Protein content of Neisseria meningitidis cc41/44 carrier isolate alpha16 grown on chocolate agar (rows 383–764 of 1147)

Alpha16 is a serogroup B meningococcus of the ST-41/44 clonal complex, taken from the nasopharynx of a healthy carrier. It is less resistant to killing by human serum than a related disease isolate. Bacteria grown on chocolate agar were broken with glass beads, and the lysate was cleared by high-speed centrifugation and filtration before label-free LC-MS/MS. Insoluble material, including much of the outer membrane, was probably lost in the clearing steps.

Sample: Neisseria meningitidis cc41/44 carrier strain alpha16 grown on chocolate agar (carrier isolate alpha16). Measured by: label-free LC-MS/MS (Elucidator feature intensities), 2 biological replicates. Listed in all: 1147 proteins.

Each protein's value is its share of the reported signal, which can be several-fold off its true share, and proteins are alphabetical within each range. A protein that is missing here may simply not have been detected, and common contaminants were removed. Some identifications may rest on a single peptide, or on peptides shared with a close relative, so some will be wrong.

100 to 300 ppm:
Id	Protein name
AAF40494.1	6-phosphogluconate dehydrogenase, decarboxylating
AAF40577.1	DNA topoisomerase I
AAF40732.1	thiol:disulfide interchange protein DsbA
AAF40899.1	spermidine/putrescine ABC transporter, periplasmic spermidine/putrescine-binding protein
AAF40951.1	hypothetical protein NMB0519
AAF41125.1	DNA polymerase III, delta subunit
AAF41199.1	conserved hypothetical protein
AAF41428.1	aspartate ammonia-lyase
AAF41602.1	stomatin/Mec-2 family protein
AAF41893.1	RNA polymerase sigma factor RpoD
AAF42063.1	membrane fusion protein
AAF42379.1	hypothetical protein NMB2059
AAF42400.1	exodeoxyribonuclease
accA1	Acetyl-coenzyme A carboxylase carboxyl transferase subunit alpha
ADO30649.1	methionyl-tRNA formyltransferase
ADO30712.1	valyl-tRNA synthetase
ADO30800.1	exodeoxyribonuclease small subunit
ADO30875.1	hypothetical protein NMBB_0387
ADO30903.1	putative phosphate permease
ADO31000.1	hypothetical protein NMBB_0532
ADO31001.1	conserved hypothetical protein
ADO31109.1	phosphoribosyl-ATP cyclohydrolase
ADO31167.1	putative ribonuclease
ADO31208.1	IgA1 protease
ADO31219.1	hypothetical protein NMBB_0800
ADO31308.1	cystathionine gamma-synthase
ADO31338.1	hypothetical protein NMB0844
ADO31433.1	succinate-semialdehyde dehydrogenase (NADP+)
ADO31438.1	putative lipoprotein NlpD
ADO31534.1	putative gamma-glutamyltranspeptidase
ADO31540.1	conserved hypothetical protein
ADO31547.1	conserved hypothetical protein
ADO31641.1	homoserine dehydrogenase
ADO31649.1	hypothetical protein NMB1236
ADO31724.1	2-dehydro-deoxyphosphooctonate aldolase
ADO31744.1	alcohol dehydrogenase class-III
ADO31793.1	Glu-tRNA(Gln) amidotransferase subunit A
ADO31994.1	succinyl-diaminopimelate desuccinylase
ADO32030.1	acetolactate synthase III, small subunit
ADO32060.1	hypothetical protein NMB1611
ADO32162.1	cytochrome c oxidase, subunit II
ADO32172.1	glutaredoxin
ADO32186.1	VapD-related protein
ADO32235.1	riboflavin biosynthesis protein RibD
ADO32360.1	hypothetical protein NMBB_2218
ADO32505.1	
argH	Argininosuccinate lyase
aroB	3-dehydroquinate synthase
aroC	Chorismate synthase
bamA	Outer membrane protein assembly factor BamA
dapE	Succinyl-diaminopimelate desuccinylase
glmM	Phosphoglucosamine mutase
gmhA	Phosphoheptose isomerase
hemC	Porphobilinogen deaminase
infB	Translation initiation factor IF-2
lpxD	UDP-3-O-acylglucosamine N-acyltransferase
metG	Methionine--tRNA ligase
metK	S-adenosylmethionine synthase
msrAB	Peptide methionine sulfoxide reductase MsrA/MsrB
ndk	Nucleoside diphosphate kinase
NMB0674	UPF0434 protein NMB0674
pdxJ	Pyridoxine 5'-phosphate synthase
porB	Major outer membrane protein P.IB
prmA	Ribosomal protein L11 methyltransferase
pyrG	CTP synthase
pyrI	Aspartate carbamoyltransferase regulatory chain
rbfA	Ribosome-binding factor A
rlmK	Ribosomal RNA large subunit methyltransferase K

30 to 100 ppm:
Id	Protein name
AAF40672.1	catalase
AAF40710.1	hypothetical protein NMB0256
AAF40746.1	signal recognition particle protein
AAF40789.1	hypothetical protein NMB0346
AAF40836.1	nicotinate-nucleotide pyrophosphorylase
AAF40977.1	AcrA/AcrE family protein
AAF41012.1	putative rtx iron-regulated frpc protein outer membrane
AAF41029.1	hitA protein
AAF41155.1	conserved hypothetical protein
AAF41184.1	conserved hypothetical protein
AAF41191.1	putative uroporphyrin-III C-methyltransferase HemX
AAF41211.1	cell division protein FtsH
AAF41331.1	cytochrome c
AAF41420.1	hypothetical protein NMB1020
AAF41424.1	conserved hypothetical protein
AAF41444.1	threonine synthase
AAF41513.1	putative periplasmic protein
AAF41625.1	ribulose-phosphate 3-epimerase
AAF41628.1	riboflavin synthase, alpha subunit
AAF41639.1	peptidyl-prolyl cis-trans isomerase
AAF41849.1	carbon starvation protein A
AAF41940.1	putative protease
AAF41968.1	phosphomethylpyrimidine kinase
AAF42068.1	cytochrome c oxidase, subunit III
AAF42071.1	conserved hypothetical protein
AAF42161.1	conserved hypothetical protein
AAF42220.1	conserved hypothetical protein
AAF42240.1	conserved hypothetical protein
AAF42366.1	PTS system, IIAB component
AAF42371.1	ubiquinol--cytochrome c reductase, cytochrome c1
AAF42393.1	hypothetical protein NMB2074
ADO30550.1	thioredoxin-related protein
ADO30561.1	6-phosphogluconatedehydrogenase,decarboxylating
ADO30573.1	putative glycerate dehydrogenase
ADO30588.1	probable signal recognition particle protein
ADO30592.1	twitching motility protein
ADO30625.1	putative lipoprotein
ADO30631.1	pyruvate kinase II
ADO30653.1	nitrogen assimilation regulatory protein NtrX
ADO30656.1	DNA topoisomerase I
ADO30659.1	conserved hypothetical protein
ADO30706.1	putative cell division inhibitor
ADO30736.1	ribonuclease E
ADO30787.1	hypothetical protein NMB0247
ADO30823.1	adenylosuccinate lyase
ADO30861.1	pilus assembly protein PilG
ADO30879.1	transaldolase
ADO30883.1	conserved hypothetical protein
ADO30910.1	ABC transporter, ATP-binding protein
ADO30988.1	hypothetical protein NMB0467
ADO30990.1	agmatinase
ADO30997.1	hypothetical protein NMB0475
ADO31042.1	conserved hypothetical protein
ADO31047.1	hypothetical protein NMB0542
ADO31052.1	type IV pilin protein
ADO31075.1	putative Na(+)-translocating NADH-ubiquinone reductase subunit A
ADO31092.1	putative adhesin
ADO31123.1	transcription termination factor Rho
ADO31126.1	putative phosphatase
ADO31136.1	phosphoribosylformimino-5-aminoimidazole carboxamide ribotide isomerase
ADO31145.1	UTP--glucose-1-phosphate uridylyltransferase
ADO31151.1	ribonuclease inhibitor barstar
ADO31184.1	putative tryptophan synthase alpha chain
ADO31185.1	acetyl-CoA carboxylase, carboxyl transferase beta subunit
ADO31192.1	hypothetical protein NMB0685
ADO31197.1	amidophosphoribosyltransferase
ADO31200.1	tpc protein
ADO31204.1	amino acid ABC transporter, ATP-binding protein
ADO31207.1	putative tryptophan synthase beta chain
ADO31211.1	competence lipoprotein
ADO31234.1	putative phenylalanyl-tRNA synthetase alpha chain
ADO31240.1	hypothetical protein NMBB_0825
ADO31274.1	putative 5'-methylthioadenosine/S- adenosylhomocysteine nucleosidase
ADO31278.1	hypothetical protein NMBB_0871
ADO31285.1	uroporphyrin-III C-methyltransferase HemX
ADO31296.1	phosphoglucomutase
ADO31306.1	conserved hypothetical protein
ADO31316.1	transcriptional regulator, TetR family
ADO31339.1	PhoH-related protein
ADO31346.1	putative membrane protein
ADO31360.1	conserved hypothetical protein
ADO31387.1	hypothetical protein NMB0897
ADO31416.1	oxidoreductase, short-chain dehydrogenase/reductase family
ADO31428.1	TonB-dependent receptor
ADO31442.1	phosphoglycolate phosphatase
ADO31457.1	hypothetical protein NMBB_1095
ADO31477.1	phage major capsid protein GpN, P2 family
ADO31592.1	short chain dehydrogenase
ADO31598.1	ferredoxin, 2Fe-2S type
ADO31601.1	hypothetical protein NMBB_1265
ADO31652.1	hypothetical protein NMBB_1325
ADO31665.1	putative phosphoribosylformylglycinamidine cyclo- ligase
ADO31676.1	putative threonine synthase
ADO31688.1	putative 3-isopropylmalate dehydratase small subunit
ADO31729.1	ribonucleoside-diphosphate reductase, beta subunit
ADO31802.1	conserved hypothetical protein
ADO31822.1	DNA gyrase subunit A
ADO31883.1	putative oxidoreductase
ADO31884.1	putative D-lactate dehydrogenase
ADO31954.1	putative lipoprotein
ADO31999.1	preprotein translocase SecA subunit
ADO32031.1	acetolactate synthase isozyme III large subunit
ADO32048.1	alanyl-tRNA synthetase
ADO32059.1	hypothetical protein NMBB_1840
ADO32075.1	outer membrane opacity-related protein
ADO32080.1	hypothetical protein NMBB_1873
ADO32091.1	alanine racemase
ADO32147.1	thymidylate synthase
ADO32160.1	cytochrome c oxidase, subunit III
ADO32208.1	putative N-acetyl-gamma-glutamyl-phosphate reductase
ADO32239.1	pilin glycosylation protein PglB
ADO32244.1	putative valine--pyruvate aminotransferase
ADO32289.1	putative lipoprotein precursor
ADO32298.1	putative ABC transporter, periplasmic solute-binding protein
ADO32331.1	putative 3-oxoacyl-[acyl-carrier-protein] synthase III
ADO32333.1	putative malonyl CoA-acyl carrier protein transacylase
ADO32466.1	hypoxanthine phosphoribosyltransferase
ADO32470.1	cytochrome C1 precursor
ADO32471.1	ubiquinol--cytochrome c reductase, cytochrome b
ADO32477.1	conserved hypothetical protein
ADO32502.1	exodeoxyribonuclease
ADO32510.1	putative hemolysin
ADO32557.1	putative pyrazinamidase/nicotinamidase PncA
argA	Amino-acid acetyltransferase
atpC	ATP synthase epsilon chain
bamE	Outer membrane protein assembly factor BamE
cmk	Cytidylate kinase
dapF	Diaminopimelate epimerase
ddl	D-alanine--D-alanine ligase
exbD	Biopolymer transport protein ExbD
fabZ	3-hydroxyacyl-[acyl-carrier-protein] dehydratase FabZ
fbp	FK506-binding protein
fhbP	Factor H binding protein
folE2	GTP cyclohydrolase FolE2
gloB	Hydroxyacylglutathione hydrolase
glyS	Glycine--tRNA ligase beta subunit
gmhB	D-glycero-beta-D-manno-heptose-1,7-bisphosphate 7-phosphatase
gpxA	Glutathione peroxidase homolog
ihfB	Integration host factor subunit beta
ilvD1	Dihydroxy-acid dehydratase
ispF	2-C-methyl-D-erythritol 2,4-cyclodiphosphate synthase
ispH	4-hydroxy-3-methylbut-2-enyl diphosphate reductase
lbpA	Lactoferrin-binding protein A
leuC	3-isopropylmalate dehydratase large subunit
lolA	Outer-membrane lipoprotein carrier protein
minD	Septum site-determining protein MinD
mraZ	Transcriptional regulator MraZ
msbA	ATP-dependent lipid A-core flippase
nagZ	Beta-hexosaminidase
NMB0255	Protein adenylyltransferase NmFic
NMB0681	Putative sulfur carrier protein NMB0681
NMB0928	Uncharacterized protein NMB0928
NMB1088	UPF0339 protein NMB1088
NMB1124	Putative lipoprotein NMB1124/NMB1162
NMB1333	Uncharacterized protein NMB1333
NMB1336	UPF0301 protein NMB1336
NMB1444	Nucleoid-associated protein NMB1444
NMB1909	7-methyl-GTP pyrophosphatase
NMB2123	DNA mimic protein DMP12
nqrA	Na(+)-translocating NADH-quinone reductase subunit A
nqrC	Na(+)-translocating NADH-quinone reductase subunit C
nqrF	Na(+)-translocating NADH-quinone reductase subunit F
obg	GTPase Obg
orn	Oligoribonuclease
pgi2	Glucose-6-phosphate isomerase 2
pheS	Phenylalanine--tRNA ligase alpha subunit
plsX	Phosphate acyltransferase
prmB	Ribosomal protein uL3 glutamine methyltransferase
prs	Ribose-phosphate pyrophosphokinase
psd	Phosphatidylserine decarboxylase proenzyme
ptsH	Phosphocarrier protein HPr
purA	Adenylosuccinate synthetase
purC	Phosphoribosylaminoimidazole-succinocarboxamide synthase
purL	Phosphoribosylformylglycinamidine synthase
pxpA	5-oxoprolinase subunit A
pyrF	Orotidine 5'-phosphate decarboxylase
pyrH	Uridylate kinase
rimP	Ribosome maturation factor RimP
rph	Ribonuclease PH
rpmG	Large ribosomal subunit protein bL33
rpmH	Large ribosomal subunit protein bL34
rpmJ1	Large ribosomal subunit protein bL36A
secA	Protein translocase subunit SecA
serC	Phosphoserine aminotransferase
tal	Transaldolase
tatA	Sec-independent protein translocase protein TatA
tbpB	Transferrin-binding protein B
tgt	Queuine tRNA-ribosyltransferase
trpC	Indole-3-glycerol phosphate synthase
trpS	Tryptophan--tRNA ligase
ubiE	Ubiquinone/menaquinone biosynthesis C-methyltransferase UbiE

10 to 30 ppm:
Id	Protein
AAF40486.1	cell division ATP-binding protein FtsE
AAF40512.1	ABC transporter, periplasmic solute-binding protein
AAF40526.1	hypothetical protein NMB0057
AAF40771.1	octaprenyl-diphosphate synthase
AAF40854.1	UDP-N-acetylmuramoylalanyl-D-glutamyl-2,6-diaminopimelate--D-alanyl-D-alanyl ligase
AAF40876.1	hypothetical protein NMB0438
AAF40984.1	putative repressor protein
AAF41081.1	outer membrane protein NspA
AAF41152.1	conserved hypothetical protein
AAF41178.1	signal peptidase I
AAF41264.1	conserved hypothetical protein
AAF41459.1	dihydroneopterin aldolase
AAF41489.1	putative I protein
AAF41530.1	hypothetical protein NMB1181
AAF41656.1	very long chain acyl-CoA dehydrogenase-related protein
AAF41690.1	uracil permease
AAF41738.1	putative NH(3)-dependent NAD+ synthetase NadE
AAF41772.1	hypothetical protein NMB1410
AAF41777.1	aminopeptidase N
AAF41821.1	putative transglycosylase
AAF41832.1	conserved hypothetical protein
AAF42150.1	conserved hypothetical protein
AAF42297.1	aldehyde dehydrogenase A
AAF42316.1	iron(III) ABC transporter, periplasmic binding protein
AAF42351.1	thermoresistant gluconokinase
AAF42465.1	putative pyrazinamidase/nicotinamidase PncA
ADO30582.1	UDP-N-acetylglucosamine pyrophosphorylase
ADO30603.1	dTDP-4-dehydrorhamnose 3,5-epimerase
ADO30606.1	UDP-glucose 4-epimerase
ADO30636.1	putative protein export protein
ADO30651.1	hypothetical protein NMB0113
ADO30733.1	putative amino acid symporter
ADO30793.1	cell filamentation protein Fic-related protein
ADO30798.1	putative inner membrane protein
ADO30881.1	conserved hypothetical protein
ADO30919.1	nicotinate-nucleotide pyrophosphorylase
ADO30938.1	UDP-MurNAc-pentapeptide synthetase
ADO31048.1	
ADO31118.1	spermidine/putrescine ABC transporter, ATP-binding protein
ADO31129.1	spermidine/putrescine ABC transporter, periplasmic spermidine/putrescine-binding protein
ADO31131.1	hypothetical protein NMBB_0698
ADO31153.1	hypothetical protein NMB0648
ADO31186.1	putative periplasmic protein
ADO31217.1	hypothetical protein NMB0709
ADO31275.1	twitching motility protein PilT
ADO31291.1	putative exodeoxyribonuclease V beta chain
ADO31384.1	putative deoxyuridine 5'-triphosphate nucleotidohydrolase
ADO31444.1	hypothetical protein NMBB_1069
ADO31460.1	ferredoxin, 4Fe-4S bacterial type
ADO31493.1	hypothetical protein NMBB_1138
ADO31546.1	putative 2-isopropylmalate synthase
ADO31584.1	hypothetical protein NMBB_1243
ADO31655.1	hypothetical protein NMB1242
ADO31680.1	cation transport ATPase, E1-E2 family
ADO31749.1	putative fimbrial biogenesis and twitching motility protein
ADO31755.1	hypothetical protein NMBB_1450
ADO31773.1	creA protein
ADO31780.1	hypothetical protein NMB1343
ADO31817.1	NifS-like aminotranfserase
ADO31821.1	chaperone protein
ADO31826.1	RpiR/YebK/YfhH family protein
ADO31840.1	iron-regulated protein FrpC
ADO31842.1	hypothetical protein NMBB_1567
ADO31860.1	conserved hypothetical protein
ADO31929.1	conserved hypothetical protein
ADO31933.1	succinate dehydrogenase, cytochrome b556 subunit
ADO31979.1	DNA polymerase III, epsilon subunit
ADO31982.1	hypothetical protein NMB1517
ADO32005.1	lactoferrin-binding protein
ADO32016.1	transcriptional regulator, GntR family
ADO32034.1	hypothetical protein NMB1580
ADO32054.1	DNA topoisomerase IV subunit A
ADO32121.1	tRNA (uracil-5-)-methyltransferase
ADO32128.1	peptide chain release factor I
ADO32133.1	dihydropteroate synthase
ADO32154.1	membrane fusion protein
ADO32242.1	pilin glycosylation protein
ADO32281.1	putative ribosomal protein L11 methyltransferase
ADO32301.1	conserved hypothetical protein
ADO32346.1	putative glucosyltransferase
ADO32348.1	putative glycyl-tRNA synthetase beta subunit
ADO32397.1	frataxin-like protein
argB	Acetylglutamate kinase
carA	Carbamoyl phosphate synthase small chain
dnaE	DNA polymerase III subunit alpha
dnaJ	Chaperone protein DnaJ
exbB	Biopolymer transport protein ExbB
folP	Dihydropteroate synthase
frpC/frpA	Iron-regulated protein FrpC
ftsA	Cell division protein FtsA
glmU	Bifunctional protein GlmU
gmk	Guanylate kinase
grx	Glutaredoxin
guaA	GMP synthase [glutamine-hydrolyzing]
hisF	Imidazole glycerol phosphate synthase subunit HisF
hisI	Phosphoribosyl-AMP cyclohydrolase
hscB	Co-chaperone protein HscB homolog
iscS	Cysteine desulfurase IscS
leuA	2-isopropylmalate synthase
ligA	DNA ligase
lpxA	Acyl-[acyl-carrier-protein]--UDP-N-acetylglucosamine O-acyltransferase
mqo	Probable malate:quinone oxidoreductase
nadA	Quinolinate synthase
NMB1497	Probable TonB-dependent receptor NMB1497
NMB2054	GTP cyclohydrolase 1 type 2 homolog
nrdR	Transcriptional repressor NrdR
nuoC	NADH-quinone oxidoreductase subunit C
pheT	Phenylalanine--tRNA ligase beta subunit
pip	Proline iminopeptidase
proA	Gamma-glutamyl phosphate reductase
purM	Phosphoribosylformylglycinamidine cyclo-ligase
rdgC	Recombination-associated protein RdgC
recO	DNA repair protein RecO
recX	Regulatory protein RecX
rimM	Ribosome maturation factor RimM
rmlA1	Glucose-1-phosphate thymidylyltransferase
rpmE2	Large ribosomal subunit protein bL31B
rpmI	Large ribosomal subunit protein bL35
suhB	Putative Nus factor SuhB
tmk	Thymidylate kinase
trmA	tRNA/tmRNA (uracil-C(5))-methyltransferase
tyrS	Tyrosine--tRNA ligase
xseB	Exodeoxyribonuclease 7 small subunit